## Drosophila melanogaster Sec8, Exocyst complex component 4

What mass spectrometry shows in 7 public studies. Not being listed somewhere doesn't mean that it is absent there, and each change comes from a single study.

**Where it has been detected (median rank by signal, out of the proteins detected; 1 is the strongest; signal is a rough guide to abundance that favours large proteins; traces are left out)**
prepupa — no. 610 of 6900 (1 study)
larva — no. 710 of 5000 (1 study)
S2R+ cells — no. 1400 of 4200 (1 study)
head — no. 3000 of 5800 (2 studies, 2800 to 3100)
testis — no. 3800 of 5700 (1 study)

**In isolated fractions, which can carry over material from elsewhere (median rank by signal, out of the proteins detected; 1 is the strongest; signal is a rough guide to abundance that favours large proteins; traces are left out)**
S2 cells, lipid droplets — no. 740 of 4100 (1 study)

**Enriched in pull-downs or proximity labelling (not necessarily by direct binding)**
MIM-Emerald pull-down vs yw control pull-down, in anti-GFP pull-downs from salivary glands of third instar Drosophila melanogaster larvae: 3.7x (n=4)